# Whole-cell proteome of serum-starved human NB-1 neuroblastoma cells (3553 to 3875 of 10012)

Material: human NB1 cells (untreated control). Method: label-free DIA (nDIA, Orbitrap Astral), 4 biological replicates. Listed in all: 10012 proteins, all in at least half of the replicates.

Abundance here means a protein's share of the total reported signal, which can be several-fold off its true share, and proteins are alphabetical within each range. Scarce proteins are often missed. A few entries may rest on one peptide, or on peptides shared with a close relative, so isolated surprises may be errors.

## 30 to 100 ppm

| gene | accession | name |
| --- | --- | --- |
| ABHD16A | O95870 | Phosphatidylserine lipase ABHD16A |
| ABI1 | Q8IZP0 | Abl interactor 1 |
| ABL2 | P42684 | Tyrosine-protein kinase ABL2 |
| ABLIM1 | O14639 | Actin-binding LIM protein 1 |
| ACBD5 | Q5T8D3 | Acyl-CoA-binding domain-containing protein 5 |
| ADAMTS5 | Q9UNA0 | A disintegrin and metalloproteinase with thrombospondin motifs 5 |
| ADD2 | P35612 | Beta-adducin |
| ADGRE5 | P48960 | Adhesion G protein-coupled receptor E5 |
| AGO1 | Q9UL18 | Protein argonaute-1 |
| AGO2 | Q9UKV8 | Protein argonaute-2 |
| AGPAT5 | Q9NUQ2 | 1-acyl-sn-glycerol-3-phosphate acyltransferase epsilon |
| AKAP17A | Q02040 | A-kinase anchor protein 17A |
| ALG3 | Q92685 | Dol-P-Man:Man(5)GlcNAc(2)-PP-Dol alpha-1,3-mannosyltransferase |
| ALG9 | Q9H6U8 | Alpha-1,2-mannosyltransferase ALG9 |
| ALKBH5 | Q6P6C2 | RNA demethylase ALKBH5 |
| ANAPC4 | Q9UJX5 | Anaphase-promoting complex subunit 4 |
| ANK3 | Q12955 | Ankyrin-3 |
| ANO10 | Q9NW15 | Anoctamin-10 |
| ANXA13 | P27216 | Annexin A13 |
| ARAP1 | Q96P48 | Arf-GAP with Rho-GAP domain, ANK repeat and PH domain-containing protein 1 |
| ARFGAP1 | Q8N6T3 | ADP-ribosylation factor GTPase-activating protein 1 |
| ARFGEF2 | Q9Y6D5 | Brefeldin A-inhibited guanine nucleotide-exchange protein 2 |
| ARHGEF1 | Q92888 | Rho guanine nucleotide exchange factor 1 |
| ARID1B | Q8NFD5 | AT-rich interactive domain-containing protein 1B |
| ARRB2 | P32121 | Beta-arrestin-2 |
| ATAD2 | Q6PL18 | ATPase family AAA domain-containing protein 2 |
| ATAD2B | Q9ULI0 | ATPase family AAA domain-containing protein 2B |
| ATP5F1E/ATP5F1EP2 | P56381 | ATP synthase F(1) complex subunit epsilon, mitochondrial |
| ATP6V0A2 | Q9Y487 | V-type proton ATPase 116 kDa subunit a 2 |
| ATPAF1 | Q5TC12 | ATP synthase mitochondrial F1 complex assembly factor 1 |
| ATRX | P46100 | Transcriptional regulator ATRX |
| BAG4 | O95429 | BAG family molecular chaperone regulator 4 |
| BAG5 | Q9UL15 | BAG family molecular chaperone regulator 5 |
| BAZ1A | Q9NRL2 | Bromodomain adjacent to zinc finger domain protein 1A |
| BIRC6 | Q9NR09 | Dual E2 ubiquitin-conjugating enzyme/E3 ubiquitin-protein ligase BIRC6 |
| BNIP1 | Q12981 | Vesicle transport protein SEC20 |
| BRCC3 | P46736 | Lys-63-specific deubiquitinase BRCC36 |
| BRD1 | O95696 | Bromodomain-containing protein 1 |
| CAB39L | Q9H9S4 | Calcium-binding protein 39-like |
| CACNA2D1 | P54289 | Voltage-dependent calcium channel subunit alpha-2/delta-1 |
| CBX4 | O00257 | E3 SUMO-protein ligase CBX4 |
| CCDC134 | Q9H6E4 | Coiled-coil domain-containing protein 134 |
| CCDC50 | Q8IVM0 | Coiled-coil domain-containing protein 50 |
| CCNK | O75909 | Cyclin-K |
| CCZ1B/CCZ1 | P86790 | Vacuolar fusion protein CCZ1 homolog B |
| CDK7 | P50613 | Cyclin-dependent kinase 7 |
| CDKN2C | P42773 | Cyclin-dependent kinase 4 inhibitor C |
| CELF2 | O95319 | CUGBP Elav-like family member 2 |
| CETN2 | P41208 | Centrin-2 |
| CHAF1B | Q13112 | Chromatin assembly factor 1 subunit B |
| CHCHD1 | Q96BP2 | Small ribosomal subunit protein mS37 |
| CHCHD6 | Q9BRQ6 | MICOS complex subunit MIC25 |
| CHML | P26374 | Rab proteins geranylgeranyltransferase component A 2 |
| CHMP4A | Q9BY43 | Charged multivesicular body protein 4a |
| COQ9 | O75208 | Ubiquinone biosynthesis protein COQ9, mitochondrial |
| CORO2A | Q92828 | Coronin-2A |
| COX19 | Q49B96 | Cytochrome c oxidase assembly protein COX19 |
| COX7A2L | O14548 | Cytochrome c oxidase subunit 7A2-like, mitochondrial |
| CRYZL1 | O95825 | Quinone oxidoreductase-like protein 1 |
| CSNK1D | P48730 | Casein kinase I isoform delta |
| CSNK1E | P49674 | Casein kinase I isoform epsilon |
| CYBC1 | Q9BQA9 | Cytochrome b-245 chaperone 1 |
| CYP20A1 | Q6UW02 | Cytochrome P450 20A1 |
| DAG1 | Q14118 | Dystroglycan 1 |
| DCLK3 | Q9C098 | Serine/threonine-protein kinase DCLK3 |
| DDI2 | Q5TDH0 | Protein DDI1 homolog 2 |
| DDX20 | Q9UHI6 | Probable ATP-dependent RNA helicase DDX20 |
| DDX49 | Q9Y6V7 | Probable ATP-dependent RNA helicase DDX49 |
| DDX51 | Q8N8A6 | ATP-dependent RNA helicase DDX51 |
| DENND10P1 | Q6NSW5 | Putative DENN domain-containing protein 10 B |
| DGUOK | Q16854 | Deoxyguanosine kinase, mitochondrial |
| DHTKD1 | Q96HY7 | 2-oxoadipate dehydrogenase complex component E1 |
| DMAP1 | Q9NPF5 | DNA methyltransferase 1-associated protein 1 |
| DNAAF5 | Q86Y56 | Dynein axonemal assembly factor 5 |
| DNAJB12 | Q9NXW2 | DnaJ homolog subfamily B member 12 |
| DNAJC17 | Q9NVM6 | DnaJ homolog subfamily C member 17 |
| DVL2 | O14641 | Segment polarity protein dishevelled homolog DVL-2 |
| EML1 | O00423 | Echinoderm microtubule-associated protein-like 1 |
| ERAL1 | O75616 | GTPase Era, mitochondrial |
| ERCC3 | P19447 | General transcription and DNA repair factor IIH helicase/translocase subunit XPB |
| ERCC6L | Q2NKX8 | DNA excision repair protein ERCC-6-like |
| ERGIC2 | Q96RQ1 | Endoplasmic reticulum-Golgi intermediate compartment protein 2 |
| ESF1 | Q9H501 | ESF1 homolog |
| EXOC6 | Q8TAG9 | Exocyst complex component 6 |
| FAM120C | Q9NX05 | Constitutive coactivator of PPAR-gamma-like protein 2 |
| FAM136A | Q96C01 | Protein FAM136A |
| FAM177A1 | Q8N128 | Protein FAM177A1 |
| FAM20B | O75063 | Glycosaminoglycan xylosylkinase |
| FASTKD5 | Q7L8L6 | FAST kinase domain-containing protein 5, mitochondrial |
| FBLL1 | A6NHQ2 | RNA 2'-O-methyltransferase FBLL1 |
| FCSK | Q8N0W3 | L-fucose kinase |
| FHIP2A | Q5W0V3 | FHF complex subunit HOOK interacting protein 2A |
| FLNC | Q14315 | Filamin-C |
| FLVCR1 | Q9Y5Y0 | Choline/ethanolamine transporter FLVCR1 |
| FMC1 | Q96HJ9 | Protein FMC1 homolog |
| FMR1 | Q06787 | Fragile X messenger ribonucleoprotein 1 |
| FOXK2 | Q01167 | Forkhead box protein K2 |
| FRYL | O94915 | Protein furry homolog-like |
| FUCA1 | P04066 | Tissue alpha-L-fucosidase |
| GAMT | Q14353 | Guanidinoacetate N-methyltransferase |
| GATA3 | P23771 | Trans-acting T-cell-specific transcription factor GATA-3 |
| GEMIN2 | O14893 | Gem-associated protein 2 |
| GFRA2 | O00451 | GDNF family receptor alpha-2 |
| GOLGA3 | Q08378 | Golgin subfamily A member 3 |
| GOLGB1 | Q14789 | Golgin subfamily B member 1 |
| GOLPH3 | Q9H4A6 | Golgi phosphoprotein 3 |
| GOLT1B | Q9Y3E0 | Vesicle transport protein GOT1B |
| GOSR1 | O95249 | Golgi SNAP receptor complex member 1 |
| GRK2 | P25098 | Beta-adrenergic receptor kinase 1 |
| GSKIP | Q9P0R6 | GSK3B-interacting protein |
| GTF2E1 | P29083 | General transcription factor IIE subunit 1 |
| H3-3A | P84243 | Histone H3.3 |
| HARS2 | P49590 | Histidine--tRNA ligase, mitochondrial |
| HAX1 | O00165 | HCLS1-associated protein X-1 |
| HIF1AN | Q9NWT6 | Hypoxia-inducible factor 1-alpha inhibitor |
| HMG20A | Q9NP66 | High mobility group protein 20A |
| HNF1A | P20823 | Hepatocyte nuclear factor 1-alpha |
| HOMER3 | Q9NSC5 | Homer protein homolog 3 |
| HOOK3 | Q86VS8 | Protein Hook homolog 3 |
| HOXC10 | Q9NYD6 | Homeobox protein Hox-C10 |
| HSBP1 | O75506 | Heat shock factor-binding protein 1 |
| HSD17B7 | P56937 | 3-keto-steroid reductase/17-beta-hydroxysteroid dehydrogenase 7 |
| ID1 | P41134 | DNA-binding protein inhibitor ID-1 |
| IL16 | Q14005 | Pro-interleukin-16 |
| INIP | Q9NRY2 | SOSS complex subunit C |
| INPPL1 | O15357 | Phosphatidylinositol 3,4,5-trisphosphate 5-phosphatase 2 |
| INTS1 | Q8N201 | Integrator complex subunit 1 |
| INTS13 | Q9NVM9 | Integrator complex subunit 13 |
| INTS5 | Q6P9B9 | Integrator complex subunit 5 |
| ITGA4 | P13612 | Integrin alpha-4 |
| ITGB5 | P18084 | Integrin beta-5 |
| KHDRBS3 | O75525 | KH domain-containing, RNA-binding, signal transduction-associated protein 3 |
| KIF1A | Q12756 | Kinesin-like protein KIF1A |
| KIF22 | Q14807 | Kinesin-like protein KIF22 |
| KNOP1 | Q1ED39 | Lysine-rich nucleolar protein 1 |
| LEO1 | Q8WVC0 | RNA polymerase-associated protein LEO1 |
| LINGO3 | P0C6S8 | Leucine-rich repeat and immunoglobulin-like domain-containing nogo receptor-interacting protein 3 |
| LRSAM1 | Q6UWE0 | E3 ubiquitin-protein ligase LRSAM1 |
| LTV1 | Q96GA3 | Protein LTV1 homolog |
| MACROD1 | Q9BQ69 | ADP-ribose glycohydrolase MACROD1 |
| MADD | Q8WXG6 | MAP kinase-activating death domain protein |
| MANBA | O00462 | Beta-mannosidase |
| MAP3K20 | Q9NYL2 | Mitogen-activated protein kinase kinase kinase 20 |
| MAPRE3 | Q9UPY8 | Microtubule-associated protein RP/EB family member 3 |
| MAPT | P10636 | Microtubule-associated protein tau |
| MARCHF5 | Q9NX47 | E3 ubiquitin-protein ligase MARCHF5 |
| MARK2 | Q7KZI7 | Serine/threonine-protein kinase MARK2 |
| MDC1 | Q14676 | Mediator of DNA damage checkpoint protein 1 |
| ME3 | Q16798 | NADP-dependent malic enzyme, mitochondrial |
| MED12 | Q93074 | Mediator of RNA polymerase II transcription subunit 12 |
| MED24 | O75448 | Mediator of RNA polymerase II transcription subunit 24 |
| MED4 | Q9NPJ6 | Mediator of RNA polymerase II transcription subunit 4 |
| MEF2D | Q14814 | Myocyte-specific enhancer factor 2D |
| METTL16 | Q86W50 | RNA N(6)-adenosine-methyltransferase METTL16 |
| MFAP1 | P55081 | Microfibrillar-associated protein 1 |
| MFN1 | Q8IWA4 | Mitofusin-1 |
| MICOS13 | Q5XKP0 | MICOS complex subunit MIC13 |
| MLF2 | Q15773 | Myeloid leukemia factor 2 |
| MMD | Q15546 | Monocyte to macrophage differentiation factor |
| MORF4L1 | Q9UBU8 | Mortality factor 4-like protein 1 |
| MRPL27 | Q9P0M9 | Large ribosomal subunit protein bL27m |
| MRPL30 | Q8TCC3 | Large ribosomal subunit protein uL30m |
| MRPS11 | P82912 | Small ribosomal subunit protein uS11m |
| MRPS30 | Q9NP92 | Large ribosomal subunit protein mL65 |
| MRPS35 | P82673 | Small ribosomal subunit protein mS35 |
| MRPS5 | P82675 | Small ribosomal subunit protein uS5m |
| MSRB2 | Q9Y3D2 | Methionine-R-sulfoxide reductase B2, mitochondrial |
| MTIF2 | P46199 | Translation initiation factor IF-2, mitochondrial |
| MTMR9 | Q96QG7 | Myotubularin-related protein 9 |
| MVD | P53602 | Diphosphomevalonate decarboxylase |
| MYO9A | B2RTY4 | Unconventional myosin-IXa |
| NAA20 | P61599 | N-alpha-acetyltransferase 20 |
| NACAD | O15069 | NAC-alpha domain-containing protein 1 |
| NADK2 | Q4G0N4 | NAD kinase 2, mitochondrial |
| NAXD | Q8IW45 | ATP-dependent (S)-NAD(P)H-hydrate dehydratase |
| NBAS | A2RRP1 | NBAS subunit of NRZ tethering complex |
| NDRG2 | Q9UN36 | Protein NDRG2 |
| NFATC2IP | Q8NCF5 | NFATC2-interacting protein |
| NGLY1 | Q96IV0 | Peptide-N(4)-(N-acetyl-beta-glucosaminyl)asparagine amidase |
| NME7 | Q9Y5B8 | Nucleoside diphosphate kinase homolog 7 |
| NOP53 | Q9NZM5 | Ribosome biogenesis protein NOP53 |
| NRF1 | Q16656 | Nuclear respiratory factor 1 |
| NT5C | Q8TCD5 | 5'(3')-deoxyribonucleotidase, cytosolic type |
| NT5DC3 | Q86UY8 | 5'-nucleotidase domain-containing protein 3 |
| NUDT4 | Q9NZJ9 | Diphosphoinositol polyphosphate phosphohydrolase 2 |
| NUMB | P49757 | Protein numb homolog |
| NUSAP1 | Q9BXS6 | Nucleolar and spindle-associated protein 1 |
| ODR4 | Q5SWX8 | Protein odr-4 homolog |
| OGFOD1 | Q8N543 | Prolyl 3-hydroxylase OGFOD1 |
| OSBPL3 | Q9H4L5 | Oxysterol-binding protein-related protein 3 |
| OXSM | Q9NWU1 | 3-oxoacyl-[acyl-carrier-protein] synthase, mitochondrial |
| PARD3 | Q8TEW0 | Partitioning defective 3 homolog |
| PCCA | P05165 | Propionyl-CoA carboxylase alpha chain, mitochondrial |
| PCF11 | O94913 | Pre-mRNA cleavage complex 2 protein Pcf11 |
| PCYOX1L | Q8NBM8 | Prenylcysteine oxidase 1-like |
| PCYT1A | P49585 | Choline-phosphate cytidylyltransferase A |
| PDCL | Q13371 | Phosducin-like protein |
| PDE6D | O43924 | Retinal rod rhodopsin-sensitive cGMP 3',5'-cyclic phosphodiesterase subunit delta |
| PDK1 | Q15118 | [Pyruvate dehydrogenase (acetyl-transferring)] kinase isozyme 1, mitochondrial |
| PEX5 | P50542 | Peroxisomal targeting signal 1 receptor |
| PHF14 | O94880 | PHD finger protein 14 |
| PHF2 | O75151 | Lysine-specific demethylase PHF2 |
| PHF23 | Q9BUL5 | PHD finger protein 23 |
| PHF8 | Q9UPP1 | Histone lysine demethylase PHF8 |
| PHKG2 | P15735 | Phosphorylase b kinase gamma catalytic chain, liver/testis isoform |
| PIGK | Q92643 | GPI-anchor transamidase |
| PIK3CG | P48736 | Phosphatidylinositol 4,5-bisphosphate 3-kinase catalytic subunit gamma isoform |
| PIK3R4 | Q99570 | Phosphoinositide 3-kinase regulatory subunit 4 |
| PIKFYVE | Q9Y2I7 | 1-phosphatidylinositol 3-phosphate 5-kinase |
| PIP4P1 | Q86T03 | Type 1 phosphatidylinositol 4,5-bisphosphate 4-phosphatase |
| PIRT | P0C851 | Phosphoinositide-interacting protein |
| PIWIL2 | Q8TC59 | Piwi-like protein 2 |
| PKN2 | Q16513 | Serine/threonine-protein kinase N2 |
| PLK1 | P53350 | Serine/threonine-protein kinase PLK1 |
| PLXNB2 | O15031 | Plexin-B2 |
| PM20D2 | Q8IYS1 | Xaa-Arg dipeptidase |
| PML | P29590 | Protein PML |
| POLR1G | O15446 | DNA-directed RNA polymerase I subunit RPA34 |
| POP7 | O75817 | Ribonuclease P protein subunit p20 |
| PPOX | P50336 | Protoporphyrinogen oxidase |
| PPP1R13B | Q96KQ4 | Apoptosis-stimulating of p53 protein 1 |
| PPWD1 | Q96BP3 | Peptidylprolyl isomerase domain and WD repeat-containing protein 1 |
| PRIM1 | P49642 | DNA primase small subunit |
| PRRC2B | Q5JSZ5 | Protein PRRC2B |
| PRSS23 | O95084 | Serine protease 23 |
| PSMG4 | Q5JS54 | Proteasome assembly chaperone 4 |
| PTBP3 | O95758 | Polypyrimidine tract-binding protein 3 |
| PVR | P15151 | Poliovirus receptor |
| QTRT2 | Q9H974 | Queuine tRNA-ribosyltransferase accessory subunit 2 |
| RAB3A | P20336 | Ras-related protein Rab-3A |
| RABAC1 | Q9UI14 | Prenylated Rab acceptor protein 1 |
| RABEPK | Q7Z6M1 | Rab9 effector protein with kelch motifs |
| RABGEF1 | Q9UJ41 | Rab5 GDP/GTP exchange factor |
| RAD18 | Q9NS91 | E3 ubiquitin-protein ligase RAD18 |
| RALGAPB | Q86X10 | Ral GTPase-activating protein subunit beta |
| RANBP17 | Q9H2T7 | Ran-binding protein 17 |
| RANBP9 | Q96S59 | Ran-binding protein 9 |
| RAP1A | P62834 | Ras-related protein Rap-1A |
| RBM15B | Q8NDT2 | Putative RNA-binding protein 15B |
| REPS1 | Q96D71 | RalBP1-associated Eps domain-containing protein 1 |
| RFT1 | Q96AA3 | Man(5)GlcNAc(2)-PP-dolichol translocation protein RFT1 |
| RFX1 | P22670 | MHC class II regulatory factor RFX1 |
| RFXAP | O00287 | Regulatory factor X-associated protein |
| RHBDD2 | Q6NTF9 | Rhomboid domain-containing protein 2 |
| RHOB | P62745 | Rho-related GTP-binding protein RhoB |
| RILPL1 | Q5EBL4 | RILP-like protein 1 |
| RNF181 | Q9P0P0 | E3 ubiquitin-protein ligase RNF181 |
| ROCK1 | Q13464 | Rho-associated protein kinase 1 |
| RUFY2 | Q8WXA3 | RUN and FYVE domain-containing protein 2 |
| SCRN2 | Q96FV2 | Secernin-2 |
| SDF2 | Q99470 | Stromal cell-derived factor 2 |
| SDSL | Q96GA7 | Serine dehydratase-like |
| SEC22A | Q96IW7 | Vesicle-trafficking protein SEC22a |
| SEC24A | O95486 | Protein transport protein Sec24A |
| SELENOH | Q8IZQ5 | Selenoprotein H |
| SEPTIN5 | Q99719 | Septin-5 |
| SETD3 | Q86TU7 | Actin-histidine N-methyltransferase |
| SEZ6L2 | Q6UXD5 | Seizure 6-like protein 2 |
| SH3KBP1 | Q96B97 | SH3 domain-containing kinase-binding protein 1 |
| SHANK2 | Q9UPX8 | SH3 and multiple ankyrin repeat domains protein 2 |
| SHPK | Q9UHJ6 | Sedoheptulokinase |
| SLC25A20 | O43772 | Mitochondrial carnitine/acylcarnitine carrier protein |
| SMAP | O00193 | Small acidic protein |
| SPECC1L | Q69YQ0 | Cytospin-A |
| SPG21 | Q9NZD8 | Maspardin |
| SREK1 | Q8WXA9 | Splicing regulatory glutamine/lysine-rich protein 1 |
| SSBP3 | Q9BWW4 | Single-stranded DNA-binding protein 3 |
| STARD7 | Q9NQZ5 | StAR-related lipid transfer protein 7, mitochondrial |
| STK38 | Q15208 | Serine/threonine-protein kinase 38 |
| STX10 | O60499 | Syntaxin-10 |
| SV2A | Q7L0J3 | Synaptic vesicle glycoprotein 2A |
| SYNJ2BP | P57105 | Synaptojanin-2-binding protein |
| TBC1D13 | Q9NVG8 | TBC1 domain family member 13 |
| TELO2 | Q9Y4R8 | Telomere length regulation protein TEL2 homolog |
| TERF2 | Q15554 | Telomeric repeat-binding factor 2 |
| TEX2 | Q8IWB9 | Testis-expressed protein 2 |
| THAP11 | Q96EK4 | THAP domain-containing protein 11 |
| TIMM17B | O60830 | Mitochondrial import inner membrane translocase subunit Tim17-B |
| TMED1 | Q13445 | Transmembrane emp24 domain-containing protein 1 |
| TMED3 | Q9Y3Q3 | Transmembrane emp24 domain-containing protein 3 |
| TMTC3 | Q6ZXV5 | Protein O-mannosyl-transferase TMTC3 |
| TONSL | Q96HA7 | Tonsoku-like protein |
| TPRKB | Q9Y3C4 | EKC/KEOPS complex subunit TPRKB |
| TRAF6 | Q9Y4K3 | TNF receptor-associated factor 6 |
| TRAM1 | Q15629 | Translocating chain-associated membrane protein 1 |
| TRAPPC6B | Q86SZ2 | Trafficking protein particle complex subunit 6B |
| TRIM46 | Q7Z4K8 | Tripartite motif-containing protein 46 |
| TRMT11 | Q7Z4G4 | tRNA (guanine(10)-N(2))-methyltransferase TRMT11 |
| TUBB8 | Q3ZCM7 | Tubulin beta-8 chain |
| UBE2D1 | P51668 | Ubiquitin-conjugating enzyme E2 D1 |
| UBR7 | Q8N806 | Putative E3 ubiquitin-protein ligase UBR7 |
| UNC5C | O95185 | Netrin receptor UNC5C |
| UPF2 | Q9HAU5 | Regulator of nonsense transcripts 2 |
| UQCC1 | Q9NVA1 | Ubiquinol-cytochrome c reductase complex assembly factor 1 |
| URB1 | O60287 | Nucleolar pre-ribosomal-associated protein 1 |
| UTP25 | Q68CQ4 | U3 small nucleolar RNA-associated protein 25 homolog |
| UTP3 | Q9NQZ2 | Something about silencing protein 10 |
| VCPIP1 | Q96JH7 | Deubiquitinating protein VCPIP1 |
| VPS13A | Q96RL7 | Intermembrane lipid transfer protein VPS13A |
| VPS51 | Q9UID3 | Vacuolar protein sorting-associated protein 51 homolog |
| VWA8 | A3KMH1 | von Willebrand factor A domain-containing protein 8 |
| WASHC2A | Q641Q2 | WASH complex subunit 2A |
| WASHC4 | Q2M389 | WASH complex subunit 4 |
| WDR4 | P57081 | tRNA (guanine-N(7)-)-methyltransferase non-catalytic subunit WDR4 |
| WDR46 | O15213 | WD repeat-containing protein 46 |
| WDR47 | O94967 | WD repeat-containing protein 47 |
| WDR48 | Q8TAF3 | WD repeat-containing protein 48 |
| WDR6 | Q9NNW5 | tRNA (34-2'-O)-methyltransferase regulator WDR6 |
| WDR70 | Q9NW82 | WD repeat-containing protein 70 |
| WDR91 | A4D1P6 | WD repeat-containing protein 91 |
| WFS1 | O76024 | Wolframin |
| WIPF1 | O43516 | WAS/WASL-interacting protein family member 1 |
| WIPI2 | Q9Y4P8 | WD repeat domain phosphoinositide-interacting protein 2 |
| XAB2 | Q9HCS7 | Pre-mRNA-splicing factor SYF1 |
| XPC | Q01831 | DNA repair protein complementing XP-C cells |
| XPO6 | Q96QU8 | Exportin-6 |
| XRN1 | Q8IZH2 | 5'-3' exoribonuclease 1 |
| YIPF6 | Q96EC8 | Protein YIPF6 |
| ZC2HC1A | Q96GY0 | Zinc finger C2HC domain-containing protein 1A |
| ZMIZ2 | Q8NF64 | Zinc finger MIZ domain-containing protein 2 |
| ZMYM2 | Q9UBW7 | Zinc finger MYM-type protein 2 |
| ZNF598 | Q86UK7 | E3 ubiquitin-protein ligase ZNF598 |
| ZNF687 | Q8N1G0 | Zinc finger protein 687 |